# UQCC5 – Ubiquinol-cytochrome c reductase complex assembly factor 5, Homo sapiens

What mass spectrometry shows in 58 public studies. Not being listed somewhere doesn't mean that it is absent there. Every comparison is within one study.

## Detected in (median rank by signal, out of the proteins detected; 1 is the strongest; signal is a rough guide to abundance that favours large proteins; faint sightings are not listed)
- skeletal muscle [#1400 of 3600 (4 studies, 1400 to 1700)]
- heart [#1600 of 4300 (2 studies, 1500 to 1700)]
- CD4+ T cells [#2400 of 7700 (1 study)]
- 22Rv1 cells [#2300 of 6300 (2 studies, 1400 to 3100)]
- PSN1 cells [#3100 of 8900 (1 study)]
- MCF10A cells [#3200 of 8300 (2 studies, 2900 to 3500)]
- MV4-11 cells [#3500 of 8400 (2 studies, 3000 to 3900)]
- left ventricle [#3100 of 6700 (2 studies, 2700 to 3500)]
- HT-1080 cells [#2700 of 5000 (1 study)]
- NCI-H2030 cells [#3000 of 6200 (1 study)]
- MCF-7 cells [#3400 of 7300 (4 studies, 2700 to 5100)]
- SW1463 cells [#3700 of 8600 (1 study)]
- GP2d cells [#3200 of 6200 (1 study)]
- HepG2 cells [#3800 of 8900 (2 studies, 3300 to 4300)]
- K562 cells [#3700 of 7100 (5 studies, 2100 to 4300)]
- LNCaP cells [#4000 of 7700 (2 studies, 3000 to 5000)]
- adrenal gland [#3900 of 6900 (2 studies, 3700 to 4000)]
- A549 cells [#4300 of 8100 (3 studies, 4200 to 5300)]
- HEK293T cells [#4500 of 8500 (3 studies, 3900 to 5000)]
- HCT116 cells [#4300 of 7900 (2 studies, 4100 to 4500)]
- jejunal enterocytes [#3900 of 6200 (1 study)]
- sperm [#4300 of 6800 (2 studies, 3100 to 5500)]
- iPSC-derived neurons [#4600 of 7600 (2 studies, 3700 to 5500)]
- A375 cells [#4800 of 8000 (2 studies, 4700 to 4900)]
- SK-MEL-2 cells [#4400 of 6600 (1 study)]
- jejunal enteroids [#4600 of 6700 (1 study)]
- PC-3 cells [#5100 of 7700 (2 studies, 4300 to 5900)]
- prostate cancer cells [#5700 of 9600 (1 study)]
- SK-N-BE(2) cells [#5300 of 7600 (1 study)]

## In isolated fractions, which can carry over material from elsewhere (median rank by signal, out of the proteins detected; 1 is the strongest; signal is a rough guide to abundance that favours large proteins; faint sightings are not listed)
- HEK293T cells, mitochondria [#240 of 2900 (1 study)]

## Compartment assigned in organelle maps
- mitochondrion [HEK293 cells]

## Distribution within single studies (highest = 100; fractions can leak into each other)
- G-361 cells 100, SH-4 cells 91, SK-MEL-3 cells 84, SK-MEL-1 cells 65, down to RPMI-7951 cells 32
- Hep3B cells 100, HuH-1 cells 86, PLC/PRF/5 cells 78, Huh7 cells 70, down to SNU-387 cells 31
- fractions of MDA-MB-231 cells: blebbisomes 100, motile vesicles 50, large extracellular vesicles 21

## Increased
- 22Rv1 prostate cancer cells vs benign RWPE-1 cells, both in MEM — human 22Rv1 prostate cancer cells vs human RWPE-1 benign prostate epithelial cells — 3.7-fold (n=3)
- EBV infection (2 days) vs uninfected — primary B cells isolated from human peripheral blood and cultured — 1.8-fold (n=3)
- EBV infection (4 days) vs uninfected — primary B cells isolated from human peripheral blood and cultured — 2.1-fold (n=3)
- EBV infection (7 days) vs uninfected — primary B cells isolated from human peripheral blood and cultured — 2.1-fold (n=3)
- EBV infection (14 days) vs uninfected — primary B cells isolated from human peripheral blood and cultured — 2.3-fold (n=3)
- hydrogen peroxide (2 h, lysed 24 h later) vs untreated — proliferative early-passage human IMR90 lung fibroblasts — 2.3-fold (n=3)
- day 21 of neuronal differentiation vs undifferentiated iPSCs — human KOLF2.1J iPSCs differentiated into neurons in culture — 4.8-fold (n=5)
- LNCaP prostate cancer cells vs benign RWPE-1 cells, both in MEM — human LNCaP prostate cancer cells vs human RWPE-1 benign prostate epithelial cells — 4.1-fold (n=3)
- PC3 prostate cancer cells vs benign RWPE-1 cells, both in MEM — human PC3 prostate cancer cells vs human RWPE-1 benign prostate epithelial cells — 1.5-fold (n=3)
- 10 µM TBBPA vs DMSO (4 days) — in vitro differentiated human SGBS adipocytes — 2.1-fold (n=4)
- 10 µM TCBPA vs DMSO (4 days) — in vitro differentiated human SGBS adipocytes — 2.4-fold (n=4)
- rosiglitazone vs DMSO (8 days) — in vitro differentiated human SGBS adipocytes — 2.3-fold (n=3)
- 10 µM TBBPA vs DMSO (8 days) — in vitro differentiated human SGBS adipocytes — 2.9-fold (n=4); this study has 3 more such comparisons
- TBXT-inhibiting DARPin D4 vs control DARPin E3_5, both with non-targeting sgRNA — human UM-Chor1 chordoma cells expressing Cas9 — 2.6-fold (n=3)
- TBXT-inhibiting DARPin D4 vs control DARPin E3_5, both with IGFBP3 knockout — human UM-Chor1 chordoma cells expressing Cas9 — 1.8-fold (n=3)

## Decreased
- TGFB1 (10 ng/mL, 48 h) vs untreated — human HCCLM3 hepatocellular carcinoma cells — 1.6-fold (n=3)
- chronic heat stress 39 °C for 4 days vs 37 °C, Hsp90β knockout — human HEK293T cells — 6.2-fold (n=3)
- 10 nM R1881 vs ethanol vehicle — human LNCaP cells grown in charcoal-stripped serum medium — 1.6-fold (n=3)
- compound T (48 h) vs DMSO — human LNCaP cells — 2.9-fold (n=3)
- coculture with M1B26 cells (bulk red cells) vs MCF10A cells alone — FACS-sorted red-labelled human MCF10A breast epithelial cells — 1.9-fold (n=5)
- 100 nM crenolanib vs DMSO control — human MOLM-14 acute myeloid leukemia cells — 1.5-fold (n=3)
- crenolanib plus HPI-1 combination vs DMSO control — human MOLM-14 acute myeloid leukemia cells — 1.3-fold (n=3)
- differentiated vs undifferentiated, wild type — human SH-SY5Y neuroblastoma cells — quantified only in Undiff WT (n=3)

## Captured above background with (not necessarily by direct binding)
- EGFP-MAST1 truncation mast27 pull-down vs EGFP alone — GFP-Trap pull-downs from human HEK293 cells overexpressing EGFP-tagged constructs — quantified only in MAST1 trunc 27 (n=3)
- EGFP-MAST1 truncation mast116 pull-down vs EGFP alone — GFP-Trap pull-downs from human HEK293 cells overexpressing EGFP-tagged constructs — quantified only in MAST1 trunc 116 (n=3)
- Af1521 beads vs empty beads, with wild-type PARP14 expressed — Af1521 macrodomain pull-downs from human HEK293T cells expressing YFP-PARP14 vs empty control-bead pull-downs from human HEK293T cells expressing YFP-PARP14 — quantified only in WT Af1521 (n=5, technical repeats)

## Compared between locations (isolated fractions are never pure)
- MoVes vs small EVs — extracellular vesicles from human MDA-MB-231 breast cancer cells — quantified only in MoVes (n=3)